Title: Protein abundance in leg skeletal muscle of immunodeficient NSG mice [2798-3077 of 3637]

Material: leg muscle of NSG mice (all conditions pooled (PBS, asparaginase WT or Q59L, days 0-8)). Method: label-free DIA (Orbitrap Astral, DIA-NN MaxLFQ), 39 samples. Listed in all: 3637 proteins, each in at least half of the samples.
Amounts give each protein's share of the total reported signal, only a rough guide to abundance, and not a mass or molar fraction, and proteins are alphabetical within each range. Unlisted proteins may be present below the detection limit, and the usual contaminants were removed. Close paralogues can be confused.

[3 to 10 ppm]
Gene	Protein name
Aak1	AP2-associated protein kinase 1
Abcg2	Broad substrate specificity ATP-binding cassette transporter ABCG2
Abhd10	Palmitoyl-protein thioesterase ABHD10, mitochondrial
Acaca	Acetyl-CoA carboxylase 1
Acbd3	Golgi resident protein GCP60
Acp5	Tartrate-resistant acid phosphatase type 5
Acsl6	Long-chain-fatty-acid--CoA ligase 6
Adgre5	Adhesion G protein-coupled receptor E5
Aebp1	Adipocyte enhancer-binding protein 1
Afg3l1	Mitochondrial inner membrane m-AAA protease component AFG3L1
Agk	Acylglycerol kinase, mitochondrial
Agrn	Agrin
Ahsp	Alpha-hemoglobin-stabilizing protein
Akap8	A-kinase anchor protein 8
Alg2	Alpha-1,3/1,6-mannosyltransferase ALG2
Alg5	Dolichyl-phosphate beta-glucosyltransferase
Ankfy1	Rabankyrin-5
Ano6	Anoctamin-6
Appl2	DCC-interacting protein 13-beta
Arhgef2	Rho guanine nucleotide exchange factor 2
Armc6	Armadillo repeat-containing protein 6
Arpin	Arpin
Atg16l1	Autophagy-related protein 16-1
Atg7	Ubiquitin-like modifier-activating enzyme ATG7
Atp13a1	Endoplasmic reticulum transmembrane helix translocase
Atp6v1c1	V-type proton ATPase subunit C 1
Atp6v1h	V-type proton ATPase subunit H
Bod1l	Biorientation of chromosomes in cell division protein 1-like 1
Bpnt2	Golgi-resident adenosine 3',5'-bisphosphate 3'-phosphatase
Brcc3	Lys-63-specific deubiquitinase BRCC36
Bud31	Protein BUD31 homolog
C9	Complement component C9
Ca4	Carbonic anhydrase 4
Cab39l	Calcium-binding protein 39-like
Casp12	Caspase-12
Ccar1	Cell division cycle and apoptosis regulator protein 1
Ccdc127	Coiled-coil domain-containing protein 127
Cd300lg	CMRF35-like molecule 9
Cdc42ep1	Cdc42 effector protein 1
Cdc5l	Cell division cycle 5-like protein
Cdh5	Cadherin-5
Cdk5	Cyclin-dependent kinase 5
Cep170	Centrosomal protein of 170 kDa
Cfdp1	Craniofacial development protein 1
Chd4	Chromodomain-helicase-DNA-binding protein 4
Chid1	Chitinase domain-containing protein 1
Chlsn	Cholesin
Chmp7	Charged multivesicular body protein 7
Cimap1d	Protein CIMAP1D
Cnpy4	Protein canopy homolog 4
Cnst	Consortin
Col4a1	Collagen alpha-1(IV) chain
Commd2	COMM domain-containing protein 2
Cpsf3	Cleavage and polyadenylation specificity factor subunit 3
Csf1r	Macrophage colony-stimulating factor 1 receptor
Csnk1d	Casein kinase I isoform delta
Csrp3	Cysteine and glycine-rich protein 3
Ctdnep1	CTD nuclear envelope phosphatase 1
Dbn1	Drebrin
Dcaf11	DDB1- and CUL4-associated factor 11
Dcaf7	DDB1- and CUL4-associated factor 7
Dcakd	Dephospho-CoA kinase domain-containing protein
Dctpp1	dCTP pyrophosphatase 1
Dcun1d1	DCN1-like protein 1
Dcxr	L-xylulose reductase
Ddx23	Probable ATP-dependent RNA helicase DDX23
Ddx39a	ATP-dependent RNA helicase DDX39A
Dennd4c	DENN domain-containing protein 4C
Dgkz	Diacylglycerol kinase zeta
Dhrs1	Dehydrogenase/reductase SDR family member 1
Dmac2l	ATP synthase subunit s, mitochondrial
Dnajc1	DnaJ homolog subfamily C member 1
Dnajc24	DnaJ homolog subfamily C member 24
Dpm1	Dolichol-phosphate mannosyltransferase subunit 1
Drap1	Dr1-associated corepressor
Dstyk	Dual serine/threonine and tyrosine protein kinase
Ears2	Nondiscriminating glutamyl-tRNA synthetase EARS2, mitochondrial
Efemp1	EGF-containing fibulin-like extracellular matrix protein 1
Eif2b4	Translation initiation factor eIF2B subunit delta
Eif2b5	Translation initiation factor eIF2B subunit epsilon
Eif2s3y	Eukaryotic translation initiation factor 2 subunit 3, Y-linked
Eipr1	EARP and GARP complex-interacting protein 1
Emilin2	EMILIN-2
Engase	Cytosolic endo-beta-N-acetylglucosaminidase
Entpd1	Ectonucleoside triphosphate diphosphohydrolase 1
Fars2	Phenylalanine--tRNA ligase, mitochondrial
Fkbp15	FK506-binding protein 15
Fmo2	Dimethylaniline monooxygenase [N-oxide-forming] 2
Fubp3	Far upstream element (FUSE) binding protein 3
Gab1	GRB2-associated-binding protein 1
Gadd45gip1	Large ribosomal subunit protein mL64
Gatb	Glutamyl-tRNA(Gln) amidotransferase subunit B, mitochondrial
Gnaq	Guanine nucleotide-binding protein G(q) subunit alpha
Gnpnat1	Glucosamine 6-phosphate N-acetyltransferase
Gsk3a	Glycogen synthase kinase-3 alpha
Hapln3	Hyaluronan and proteoglycan link protein 3
Hddc3	Guanosine-3',5'-bis(diphosphate) 3'-pyrophosphohydrolase MESH1
Hnrnpll	Heterogeneous nuclear ribonucleoprotein L-like
Hpcal1	Hippocalcin-like protein 1
Hsbp1	Heat shock factor-binding protein 1
Hspa12a	Heat shock 70 kDa protein 12A
Hspa13	Heat shock 70 kDa protein 13
Hspa14	Heat shock 70 kDa protein 14
Iba57	Iron-sulfur cluster assembly factor IBA57, mitochondrial
Idi1	Isopentenyl-diphosphate Delta-isomerase 1
Ifi35	Interferon-induced 35 kDa protein homolog
Igf2r	Cation-independent mannose-6-phosphate receptor
Irf2bp2	Interferon regulatory factor 2-binding protein 2
Irf2bpl	Probable E3 ubiquitin-protein ligase IRF2BPL
Itga1	Integrin alpha-1
Itga6	Integrin alpha-6
Itgb4	Integrin beta-4
Jmy	Junction-mediating and -regulatory protein
Jup	Junction plakoglobin
Klkb1	Plasma kallikrein
Lgals3bp	Galectin-3-binding protein
Lmod1	Leiomodin-1
Loxl1	Lysyl oxidase homolog 1
Lrrfip2	Leucine-rich repeat flightless-interacting protein 2
Lsp1	Lymphocyte-specific protein 1
Lyplal1	Lysophospholipase-like protein 1
Lysmd1	LysM and putative peptidoglycan-binding domain-containing protein 1
Lztfl1	Leucine zipper transcription factor-like protein 1
Man2b1	Lysosomal alpha-mannosidase
Mapkapk3	MAP kinase-activated protein kinase 3
Marcksl1	MARCKS-related protein
Mcrip2	MAPK regulated corepressor interacting protein 2
Mef2d	Myocyte-specific enhancer factor 2D
Mff	Mitochondrial fission factor
Mfsd3	Major facilitator superfamily domain-containing protein 3
Mindy1	Ubiquitin carboxyl-terminal hydrolase MINDY-1
Mkln1	Muskelin
Mknk1	MAP kinase-interacting serine/threonine-protein kinase 1
Mme	Neprilysin
Mphosph10	U3 small nucleolar ribonucleoprotein protein MPP10
Mrpl14	Large ribosomal subunit protein uL14m
Mrps17	Small ribosomal subunit protein uS17m
Mta2	Metastasis-associated protein MTA2
Mtr	Methionine synthase
Mtrr	Methionine synthase reductase
Mybbp1a	Myb-binding protein 1A
Myo1b	Unconventional myosin-Ib
Naa25	N-alpha-acetyltransferase 25, NatB auxiliary subunit
Ncam1	Neural cell adhesion molecule 1
Ndrg1	Protein NDRG1
Ndrg3	Protein NDRG3
Neu1	Sialidase-1
Nfatc1	Nuclear factor of activated T-cells, cytoplasmic 1
Ngp	Neutrophilic granule protein
Niban1	Protein Niban 1
Nmt2	Glycylpeptide N-tetradecanoyltransferase 2
Nop56	Nucleolar protein 56
Nrbf2	Nuclear receptor-binding factor 2
Nudcd3	NudC domain-containing protein 3
Nudt5	ADP-sugar pyrophosphatase
Nufip2	FMR1-interacting protein NUFIP2
Nup153	Nuclear pore complex protein Nup153
Nup37	Nucleoporin Nup37
Nup54	Nuclear pore complex protein Nup54
Nup58	Nucleoporin p58/p45
Ogdhl	2-oxoglutarate dehydrogenase-like, mitochondrial
Osbpl11	Oxysterol-binding protein-related protein 11
P4htm	Transmembrane prolyl 4-hydroxylase
Pak1	Serine/threonine-protein kinase PAK 1
Papln	Papilin
Pard3	Partitioning defective 3 homolog
Pcdh1	Protocadherin 1
Pck2	Phosphoenolpyruvate carboxykinase [GTP], mitochondrial
Pcolce	Procollagen C-endopeptidase enhancer 1
Pctp	Phosphatidylcholine transfer protein
Pecr	Peroxisomal trans-2-enoyl-CoA reductase
Pfkfb3	6-phosphofructo-2-kinase/fructose-2,6-biphosphatase 3
Phldb1	Pleckstrin homology-like domain family B member 1
Pih1d1	PIH1 domain-containing protein 1
Pip5k1a	Phosphatidylinositol 4-phosphate 5-kinase type-1 alpha
Pla2g15	Lysosomal phospholipase A and acyltransferase
Pla2g4e	Cytosolic phospholipase A2 epsilon
Pla2g7	Platelet-activating factor acetylhydrolase
Plbd1	Phospholipase B-like 1
Plcl2	Inactive phospholipase C-like protein 2
Pld3	5'-3' exonuclease PLD3
Plekhf2	Pleckstrin homology domain-containing family F member 2
Plgrkt	Plasminogen receptor (KT)
Plxdc2	Plexin domain-containing protein 2
Poglut3	Protein O-glucosyltransferase 3
Polr2b	DNA-directed RNA polymerase II subunit RPB2
Ppcs	Phosphopantothenate--cysteine ligase
Ppfibp1	Liprin-beta-1
Ppox	Protoporphyrinogen oxidase
Ppp6r1	Serine/threonine-protein phosphatase 6 regulatory subunit 1
Prkacb	cAMP-dependent protein kinase catalytic subunit beta
Prpf31	U4/U6 small nuclear ribonucleoprotein Prp31
Prpf6	Pre-mRNA-processing factor 6
Psmd10	26S proteasome non-ATPase regulatory subunit 10
Pspc1	Paraspeckle component 1
Ptcd3	Small ribosomal subunit protein mS39
Ptk2	Focal adhesion kinase 1
Ptrh2	Peptidyl-tRNA hydrolase 2, mitochondrial
Q6PIU9	Uncharacterized protein FLJ45252 homolog
Rab10	Ras-related protein Rab-10
Rab9a	Ras-related protein Rab-9A
Rabep2	Rab GTPase-binding effector protein 2
Rap2c	Ras-related protein Rap-2c
Rasip1	Ras-interacting protein 1
Rbbp4	Histone-binding protein RBBP4
Rbm10	RNA-binding protein 10
Rbpms	RNA-binding protein with multiple splicing
Reps1	RalBP1-associated Eps domain-containing protein 1
Retreg1	Reticulophagy regulator 1
Rgs10	Regulator of G-protein signaling 10
Rock1	Rho-associated protein kinase 1
Rpa2	Replication protein A 32 kDa subunit
Rpl31	Large ribosomal subunit protein eL31
Rps24	Small ribosomal subunit protein eS24
Rps6kb2	Ribosomal protein S6 kinase beta-2
Rtf1	RNA polymerase-associated protein RTF1 homolog
Rwdd4	RWD domain-containing protein 4
Sdf4	45 kDa calcium-binding protein
Sdhaf4	Succinate dehydrogenase assembly factor 4, mitochondrial
Sec11a	Signal peptidase complex catalytic subunit SEC11A
Sec24b	SEC24 homolog B, COPII coat complex component
Selenof	Selenoprotein F
Septin2	Septin-2
Sf1	Splicing factor 1
Sf3b1	Splicing factor 3B subunit 1
Sfn	14-3-3 protein sigma
Sh2b1	SH2B adapter protein 1
Sirt4	NAD-dependent protein lipoamidase sirtuin-4, mitochondrial
Skic8	Superkiller complex protein 8
Smc3	Structural maintenance of chromosomes protein 3
Smurf1	E3 ubiquitin-protein ligase SMURF1
Snapin	SNARE-associated protein Snapin
Snrpb	Small nuclear ribonucleoprotein-associated protein B
Snw1	SNW domain-containing protein 1
Spast	Spastin
Spg7	Mitochondrial inner membrane m-AAA protease component paraplegin
Srp14	Signal recognition particle 14 kDa protein
Srsf5	Serine/arginine-rich splicing factor 5
Srxn1	Sulfiredoxin-1
Ssbp1	Single-stranded DNA-binding protein, mitochondrial
Ssr1	Translocon-associated protein subunit alpha
Ssrp1	FACT complex subunit SSRP1
Stim2	Stromal interaction molecule 2
Stk24	Serine/threonine-protein kinase 24
Stk38	Serine/threonine-protein kinase 38
Svip	Small VCP/p97-interacting protein
Synj1	Synaptojanin-1
Tax1bp1	Tax1-binding protein 1 homolog
Tbcc	Tubulin-specific chaperone C
Tdrd3	Tudor domain-containing protein 3
Tdrp	Testis development-related protein
Tfrc	Transferrin receptor protein 1
Timmdc1	Complex I assembly factor TIMMDC1, mitochondrial
Tmco1	Calcium load-activated calcium channel
Tmem33	Transmembrane protein 33
Tmx3	Protein disulfide-isomerase TMX3
Tp53bp1	TP53-binding protein 1
Trappc4	Trafficking protein particle complex subunit 4
Trmu	Mitochondrial tRNA-specific 2-thiouridylase 1
Trp53rka	non-specific serine/threonine protein kinase
Tssc4	U5 small nuclear ribonucleoprotein TSSC4
Tubg1	Tubulin gamma-1 chain
Uap1l1	UDP-N-acetylhexosamine pyrophosphorylase-like protein 1
Uba2	SUMO-activating enzyme subunit 2
Uba5	Ubiquitin-like modifier-activating enzyme 5
Ubap1	Ubiquitin-associated protein 1
Ubr4	E3 ubiquitin-protein ligase UBR4
Ubxn7	UBX domain-containing protein 7
Ufsp2	Ufm1-specific protease 2
Usp19	Ubiquitin carboxyl-terminal hydrolase 19
Vasp	Vasodilator-stimulated phosphoprotein
Vma21	Vacuolar ATPase assembly integral membrane protein Vma21
Vma22	Vacuolar ATPase assembly protein VMA22
Vwa1	von Willebrand factor A domain-containing protein 1
Wasl	Actin nucleation-promoting factor WASL
Wbp11	WW domain-binding protein 11
Wdfy1	WD repeat and FYVE domain-containing protein 1
Wipf3	WAS/WASL-interacting protein family member 3
Wwp1	NEDD4-like E3 ubiquitin-protein ligase WWP1
Zng1	Zinc-regulated GTPase metalloprotein activator 1